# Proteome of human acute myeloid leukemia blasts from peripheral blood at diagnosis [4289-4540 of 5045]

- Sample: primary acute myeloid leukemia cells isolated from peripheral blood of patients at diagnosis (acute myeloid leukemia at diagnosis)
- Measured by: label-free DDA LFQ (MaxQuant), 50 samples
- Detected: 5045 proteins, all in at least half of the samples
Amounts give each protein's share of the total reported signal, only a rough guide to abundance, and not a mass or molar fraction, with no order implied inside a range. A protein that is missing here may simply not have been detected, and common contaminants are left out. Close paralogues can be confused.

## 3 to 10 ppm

| symbol | protein id | protein |
| --- | --- | --- |
| AAMP | Q13685 | Angio-associated migratory cell protein |
| AARSD1 | Q9BTE6 | Alanyl-tRNA editing protein Aarsd1 |
| ABRAXAS1 | Q6UWZ7 | BRCA1-A complex subunit Abraxas 1 |
| ACOX3 | O15254 | Peroxisomal acyl-coenzyme A oxidase 3 |
| ACYP1 | P07311 | Acylphosphatase-1 |
| ADAM8 | P78325 | Disintegrin and metalloproteinase domain-containing protein 8 |
| ADI1 | Q9BV57 | Acireductone dioxygenase |
| AFTPH | Q6ULP2 | Aftiphilin |
| AGAP2 | Q99490 | Arf-GAP with GTPase, ANK repeat and PH domain-containing protein 2 |
| AGPAT2 | O15120 | 1-acyl-sn-glycerol-3-phosphate acyltransferase beta |
| ALG9 | Q9H6U8 | Alpha-1,2-mannosyltransferase ALG9 |
| APCS | P02743 | Serum amyloid P-component |
| APTX | Q7Z2E3 | Aprataxin |
| ARPC1A | Q92747 | Actin-related protein 2/3 complex subunit 1A |
| ARPP19 | P56211 | cAMP-regulated phosphoprotein 19 |
| ASRGL1 | Q7L266 | Isoaspartyl peptidase/L-asparaginase |
| ATE1 | O95260 | Arginyl-tRNA--protein transferase 1 |
| ATG4B | Q9Y4P1 | Cysteine protease ATG4B |
| ATP2B1 | P20020 | Plasma membrane calcium-transporting ATPase 1 |
| B4GALT1 | P15291 | Beta-1,4-galactosyltransferase 1 |
| BORCS5 | Q969J3 | BLOC-1-related complex subunit 5 |
| BRPF1 | P55201 | Peregrin |
| C1orf174 | Q8IYL3 | UPF0688 protein C1orf174 |
| CAMK1 | Q14012 | Calcium/calmodulin-dependent protein kinase type 1 |
| CARD8 | Q9Y2G2 | Caspase recruitment domain-containing protein 8 |
| CBLL1 | Q75N03 | E3 ubiquitin-protein ligase Hakai |
| CCDC127 | Q96BQ5 | Coiled-coil domain-containing protein 127 |
| CCNH | P51946 | Cyclin-H |
| CCNL1 | Q9UK58 | Cyclin-L1 |
| CCNY/CCNYL1 | Q8ND76 | Cyclin-Y |
| CD300E | Q496F6 | CMRF35-like molecule 2 |
| CDK19/CDK8 | Q9BWU1 | Cyclin-dependent kinase 19 |
| CEBPD | P49716 | CCAAT/enhancer-binding protein delta |
| CFHR5 | Q9BXR6 | Complement factor H-related protein 5 |
| CHTF18 | Q8WVB6 | Chromosome transmission fidelity protein 18 homolog |
| CISD3 | P0C7P0 | CDGSH iron-sulfur domain-containing protein 3, mitochondrial |
| CMBL | Q96DG6 | Carboxymethylenebutenolidase homolog |
| CNTRL | Q7Z7A1 | Centriolin |
| CPNE8 | Q86YQ8 | Copine-8 |
| CRELD1 | Q96HD1 | Protein disulfide isomerase CRELD1 |
| CRIP2 | P52943 | Cysteine-rich protein 2 |
| CT45A3/CT45A9/CT45A8/… | Q8NHU0 | Cancer/testis antigen family 45 member A3 |
| CTDSP1 | Q9GZU7 | Carboxy-terminal domain RNA polymerase II polypeptide A small phosphatase 1 |
| CYBRD1 | Q53TN4 | Plasma membrane ascorbate-dependent reductase CYBRD1 |
| CYP2S1 | Q96SQ9 | Cytochrome P450 2S1 |
| DCAF11 | Q8TEB1 | DDB1- and CUL4-associated factor 11 |
| DCTN6 | O00399 | Dynactin subunit 6 |
| DDX10 | Q13206 | Probable ATP-dependent RNA helicase DDX10 |
| DDX60 | Q8IY21 | Probable ATP-dependent RNA helicase DDX60 |
| DERPC | P0CG12 | Decreased expression in renal and prostate cancer protein |
| DNAAF5 | Q86Y56 | Dynein axonemal assembly factor 5 |
| DNAJC1 | Q96KC8 | DnaJ homolog subfamily C member 1 |
| DNAJC2 | Q99543 | DnaJ homolog subfamily C member 2 |
| DPYSL3 | Q14195 | Dihydropyrimidinase-related protein 3 |
| DTNBP1 | Q96EV8 | Dysbindin |
| DYNLT3 | P51808 | Dynein light chain Tctex-type 3 |
| DYRK1A/DYRK1B | Q13627 | Dual specificity tyrosine-phosphorylation-regulated kinase 1A |
| EIF2B2 | P49770 | Translation initiation factor eIF2B subunit beta |
| EIF4G3 | O43432 | Eukaryotic translation initiation factor 4 gamma 3 |
| ERCC2 | P18074 | General transcription and DNA repair factor IIH helicase subunit XPD |
| ERI1 | Q8IV48 | 3'-5' exoribonuclease 1 |
| EXOC6 | Q8TAG9 | Exocyst complex component 6 |
| FAM20B | O75063 | Glycosaminoglycan xylosylkinase |
| FCGR3A | P08637 | Low affinity immunoglobulin gamma Fc region receptor III-A |
| FCSK | Q8N0W3 | L-fucose kinase |
| FGD2 | Q7Z6J4 | FYVE, RhoGEF and PH domain-containing protein 2 |
| FLYWCH2 | Q96CP2 | FLYWCH family member 2 |
| FNBP4 | Q8N3X1 | Formin-binding protein 4 |
| FOCAD | Q5VW36 | Focadhesin |
| FUT8 | Q9BYC5 | Alpha-(1,6)-fucosyltransferase |
| GALT | P07902 | Galactose-1-phosphate uridylyltransferase |
| GCLM | P48507 | Glutamate--cysteine ligase regulatory subunit |
| GGA1 | Q9UJY5 | ADP-ribosylation factor-binding protein GGA1 |
| GRAP2 | O75791 | GRB2-related adapter protein 2 |
| GTF2H3 | Q13889 | General transcription factor IIH subunit 3 |
| GZMA | P12544 | Granzyme A |
| GZMH | P20718 | Granzyme H |
| HAX1 | O00165 | HCLS1-associated protein X-1 |
| HDDC3 | Q8N4P3 | Guanosine-3',5'-bis(diphosphate) 3'-pyrophosphohydrolase MESH1 |
| HPSE | Q9Y251 | Heparanase |
| HS2ST1 | Q7LGA3 | Heparan sulfate 2-O-sulfotransferase 1 |
| HSCB | Q8IWL3 | Iron-sulfur cluster co-chaperone protein HscB |
| HSF1 | Q00613 | Heat shock factor protein 1 |
| ICAM1 | P05362 | Intercellular adhesion molecule 1 |
| IFIT5 | Q13325 | Interferon-induced protein with tetratricopeptide repeats 5 |
| ING4 | Q9UNL4 | Inhibitor of growth protein 4 |
| INIP | Q9NRY2 | SOSS complex subunit C |
| INPP5K | Q9BT40 | Inositol polyphosphate 5-phosphatase K |
| IRAG1 | Q9Y6F6 | Inositol 1,4,5-triphosphate receptor associated 1 |
| IRF9 | Q00978 | Interferon regulatory factor 9 |
| ISG15 | P05161 | Ubiquitin-like protein ISG15 |
| ITGB7 | P26010 | Integrin beta-7 |
| JUND | P17535 | Transcription factor JunD |
| KIAA1143 | Q96AT1 | Uncharacterized protein KIAA1143 |
| KMT2B | Q9UMN6 | Histone-lysine N-methyltransferase 2B |
| LCN2 | P80188 | Neutrophil gelatinase-associated lipocalin |
| LILRA6 | Q6PI73 | Leukocyte immunoglobulin-like receptor subfamily A member 6 |
| LMO2 | P25791 | Rhombotin-2 |
| LYRM4 | Q9HD34 | LYR motif-containing protein 4 |
| LYSMD2 | Q8IV50 | LysM and putative peptidoglycan-binding domain-containing protein 2 |
| LYST | Q99698 | Lysosomal-trafficking regulator |
| MAN1B1 | Q9UKM7 | Endoplasmic reticulum mannosyl-oligosaccharide 1,2-alpha-mannosidase |
| MARCKS | P29966 | Myristoylated alanine-rich C-kinase substrate |
| MCEE | Q96PE7 | Methylmalonyl-CoA epimerase, mitochondrial |
| MED16 | Q9Y2X0 | Mediator of RNA polymerase II transcription subunit 16 |
| MED25 | Q71SY5 | Mediator of RNA polymerase II transcription subunit 25 |
| MED8 | Q96G25 | Mediator of RNA polymerase II transcription subunit 8 |
| MEFV | O15553 | Pyrin |
| MIEN1 | Q9BRT3 | Migration and invasion enhancer 1 |
| MINPP1 | Q9UNW1 | Multiple inositol polyphosphate phosphatase 1 |
| MIS12 | Q9H081 | Protein MIS12 homolog |
| MMP9 | P14780 | Matrix metalloproteinase-9 |
| MMTAG2 | Q9BU76 | Multiple myeloma tumor-associated protein 2 |
| MPHOSPH6 | Q99547 | M-phase phosphoprotein 6 |
| MRPL18 | Q9H0U6 | Large ribosomal subunit protein uL18m |
| MRPL32 | Q9BYC8 | Large ribosomal subunit protein bL32m |
| MRPS15 | P82914 | Small ribosomal subunit protein uS15m |
| MRPS21 | P82921 | Small ribosomal subunit protein bS21m |
| MT1M/MT1X/MT1G/… | Q8N339 | Metallothionein-1M |
| MTHFS | P49914 | 5-formyltetrahydrofolate cyclo-ligase |
| MTMR1 | Q13613 | Phosphatidylinositol-3-phosphate phosphatase MTMR1 |
| MYH11 | P35749 | Myosin-11 |
| MZT2B/MZT2A | Q6NZ67 | Mitotic-spindle organizing protein 2B |
| NDUFAF7 | Q7L592 | Protein arginine methyltransferase NDUFAF7, mitochondrial |
| NDUFB2 | O95178 | NADH dehydrogenase [ubiquinone] 1 beta subcomplex subunit 2, mitochondrial |
| NFIX | Q14938 | Nuclear factor 1 X-type |
| NLRC4 | Q9NPP4 | NLR family CARD domain-containing protein 4 |
| NSUN4 | Q96CB9 | 5-cytosine rRNA methyltransferase NSUN4 |
| NT5C3A | Q9H0P0 | Cytosolic 5'-nucleotidase 3A |
| NUDT16L1 | Q9BRJ7 | Tudor-interacting repair regulator protein |
| PBX2 | P40425 | Pre-B-cell leukemia transcription factor 2 |
| PIAS1 | O75925 | E3 SUMO-protein ligase PIAS1 |
| PIP4K2C | Q8TBX8 | Phosphatidylinositol 5-phosphate 4-kinase type-2 gamma |
| PITPNM1 | O00562 | Membrane-associated phosphatidylinositol transfer protein 1 |
| PLEKHA2 | Q9HB19 | Pleckstrin homology domain-containing family A member 2 |
| POM121C/POM121 | A8CG34 | Nuclear envelope pore membrane protein POM 121C |
| PPP2R5E | Q16537 | Serine/threonine-protein phosphatase 2A 56 kDa regulatory subunit epsilon isoform |
| PPP4R3B | Q5MIZ7 | Serine/threonine-protein phosphatase 4 regulatory subunit 3B |
| PRIM2 | P49643 | DNA primase large subunit |
| PRKAB1 | Q9Y478 | 5'-AMP-activated protein kinase subunit beta-1 |
| PTEN | P60484 | Phosphatidylinositol 3,4,5-trisphosphate 3-phosphatase and dual-specificity protein phosphatase PTEN |
| RAB43 | Q86YS6 | Ras-related protein Rab-43 |
| RAB7B | Q96AH8 | Ras-related protein Rab-7b |
| RABGAP1 | Q9Y3P9 | Rab GTPase-activating protein 1 |
| RABIF | P47224 | Guanine nucleotide exchange factor MSS4 |
| REEP4 | Q9H6H4 | Receptor expression-enhancing protein 4 |
| RENBP | P51606 | N-acylglucosamine 2-epimerase |
| REXO4 | Q9GZR2 | RNA exonuclease 4 |
| RGS18 | Q9NS28 | Regulator of G-protein signaling 18 |
| RNASEL | Q05823 | 2-5A-dependent ribonuclease |
| RNF13 | O43567 | E3 ubiquitin-protein ligase RNF13 |
| RPS19BP1 | Q86WX3 | Active regulator of SIRT1 |
| RRAS | P10301 | Ras-related protein R-Ras |
| RRP15 | Q9Y3B9 | RRP15-like protein |
| RSBN1L | Q6PCB5 | Lysine-specific demethylase RSBN1L |
| RTN2 | O75298 | Reticulon-2 |
| SAAL1 | Q96ER3 | Protein SAAL1 |
| SBNO1 | A3KN83 | Protein strawberry notch homolog 1 |
| SELENOO | Q9BVL4 | Protein adenylyltransferase SelO, mitochondrial |
| SELENOT | P62341 | Thioredoxin reductase-like selenoprotein T |
| SERINC1 | Q9NRX5 | Serine incorporator 1 |
| SERPINB2 | P05120 | Plasminogen activator inhibitor 2 |
| SGF29 | Q96ES7 | SAGA-associated factor 29 |
| SGK3 | Q96BR1 | Serine/threonine-protein kinase Sgk3 |
| SH2D1A | O60880 | SH2 domain-containing protein 1A |
| SLC25A35 | Q3KQZ1 | Solute carrier family 25 member 35 |
| SLC35E1 | Q96K37 | Solute carrier family 35 member E1 |
| SLU7 | O95391 | Pre-mRNA-splicing factor SLU7 |
| SMC1B | Q8NDV3 | Structural maintenance of chromosomes protein 1B |
| SMIM20 | Q8N5G0 | Small integral membrane protein 20 |
| SNIP1 | Q8TAD8 | Smad nuclear-interacting protein 1 |
| SPEN | Q96T58 | Msx2-interacting protein |
| SPTBN2 | O15020 | Spectrin beta chain, non-erythrocytic 2 |
| SRGAP2/SRGAP2B | O75044 | SLIT-ROBO Rho GTPase-activating protein 2 |
| SSH3 | Q8TE77 | Protein phosphatase Slingshot homolog 3 |
| STAM2 | O75886 | Signal transducing adapter molecule 2 |
| STX3 | Q13277 | Syntaxin-3 |
| SUN1 | O94901 | SUN domain-containing protein 1 |
| TAF9B | Q9HBM6 | Transcription initiation factor TFIID subunit 9B |
| TANK | Q92844 | TRAF family member-associated NF-kappa-B activator |
| TAPT1 | Q6NXT6 | Transmembrane anterior posterior transformation protein 1 homolog |
| TATDN1 | Q6P1N9 | Deoxyribonuclease TATDN1 |
| TBC1D24 | Q9ULP9 | TBC1 domain family member 24 |
| TBP/TBPL2 | P20226 | TATA-box-binding protein |
| TELO2 | Q9Y4R8 | Telomere length regulation protein TEL2 homolog |
| TEPSIN | Q96N21 | AP-4 complex accessory subunit Tepsin |
| THBS4 | P35443 | Thrombospondin-4 |
| TIMM22 | Q9Y584 | Mitochondrial import inner membrane translocase subunit Tim22 |
| TIMMDC1 | Q9NPL8 | Complex I assembly factor TIMMDC1, mitochondrial |
| TLE4/TLE1 | Q04727 | Transducin-like enhancer protein 4 |
| TLK2 | Q86UE8 | Serine/threonine-protein kinase tousled-like 2 |
| TMEM41B | Q5BJD5 | Transmembrane protein 41B |
| TMF1 | P82094 | TATA element modulatory factor |
| TPST2 | O60704 | Protein-tyrosine sulfotransferase 2 |
| TRAPPC10 | P48553 | Trafficking protein particle complex subunit 10 |
| TRIM56 | Q9BRZ2 | E3 ubiquitin-protein ligase TRIM56 |
| TYK2 | P29597 | Non-receptor tyrosine-protein kinase TYK2 |
| UBE2G1 | P62253 | Ubiquitin-conjugating enzyme E2 G1 |
| USE1 | Q9NZ43 | Vesicle transport protein USE1 |
| VAMP5 | O95183 | Vesicle-associated membrane protein 5 |
| VPS53 | Q5VIR6 | Vacuolar protein sorting-associated protein 53 homolog |
| VRK3 | Q8IV63 | Serine/threonine-protein kinase VRK3 |
| WARS2 | Q9UGM6 | Tryptophan--tRNA ligase, mitochondrial |
| ZCCHC3 | Q9NUD5 | Zinc finger CCHC domain-containing protein 3 |
| ZMYM4 | Q5VZL5 | Zinc finger MYM-type protein 4 |
| ZNF346 | Q9UL40 | Zinc finger protein 346 |
| ZNF512B | Q96KM6 | Zinc finger protein 512B |
| ZNF592 | Q92610 | Zinc finger protein 592 |

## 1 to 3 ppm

| gene name | accession | protein |
| --- | --- | --- |
| AAMDC | Q9H7C9 | Mth938 domain-containing protein |
| ADGRE2 | Q9UHX3 | Adhesion G protein-coupled receptor E2 |
| ARHGAP26 | Q9UNA1 | Rho GTPase-activating protein 26 |
| ATXN3 | P54252 | Ataxin-3 |
| BANP | Q8N9N5 | Protein BANP |
| CASP10 | Q92851 | Caspase-10 |
| CCNT1 | O60563 | Cyclin-T1 |
| CCR1 | P32246 | C-C chemokine receptor type 1 |
| CETN3 | O15182 | Centrin-3 |
| COMMD10 | Q9Y6G5 | COMM domain-containing protein 10 |
| CYTH1 | Q15438 | Cytohesin-1 |
| DIP2B | Q9P265 | Disco-interacting protein 2 homolog B |
| ERCC4 | Q92889 | DNA repair endonuclease XPF |
| FADS2 | O95864 | Acyl-CoA 6-desaturase |
| GALM | Q96C23 | Galactose mutarotase |
| GIMAP2 | Q9UG22 | GTPase IMAP family member 2 |
| GMPR | P36959 | GMP reductase 1 |
| GSE1 | Q14687 | Genetic suppressor element 1 |
| GSK3B | P49841 | Glycogen synthase kinase-3 beta |
| GTF2H2/GTF2H2C | Q13888 | General transcription factor IIH subunit 2 |
| HSH2D | Q96JZ2 | Hematopoietic SH2 domain-containing protein |
| INPP5B | P32019 | Type II inositol 1,4,5-trisphosphate 5-phosphatase |
| IPO8 | O15397 | Importin-8 |
| NUP42 | O15504 | Nucleoporin NUP42 |
| NXT2 | Q9NPJ8 | NTF2-related export protein 2 |
| OSCAR | Q8IYS5 | Osteoclast-associated immunoglobulin-like receptor |
| PHAX | Q9H814 | Phosphorylated adapter RNA export protein |
| PIK3CG | P48736 | Phosphatidylinositol 4,5-bisphosphate 3-kinase catalytic subunit gamma isoform |
| PSMG3 | Q9BT73 | Proteasome assembly chaperone 3 |
| QSOX1 | O00391 | Sulfhydryl oxidase 1 |
| RAB33B | Q9H082 | Ras-related protein Rab-33B |
| RBL2 | Q08999 | Retinoblastoma-like protein 2 |
| RNF113A | O15541 | E3 ubiquitin-protein ligase RNF113A |
| RPUSD2 | Q8IZ73 | Pseudouridylate synthase RPUSD2 |
| SLAIN2 | Q9P270 | SLAIN motif-containing protein 2 |
| STUB1 | Q9UNE7 | E3 ubiquitin-protein ligase CHIP |
| STX6 | O43752 | Syntaxin-6 |
| TRAPPC1 | Q9Y5R8 | Trafficking protein particle complex subunit 1 |
| TTR | P02766 | Transthyretin |
| UBFD1 | O14562 | Ubiquitin domain-containing protein UBFD1 |
| UCK2 | Q9BZX2 | Uridine-cytidine kinase 2 |
| VMA21 | Q3ZAQ7 | Vacuolar ATPase assembly integral membrane protein VMA21 |
| VPS52 | Q8N1B4 | Vacuolar protein sorting-associated protein 52 homolog |
| ZNF143/ZNF76 | P52747 | Zinc finger protein 143 |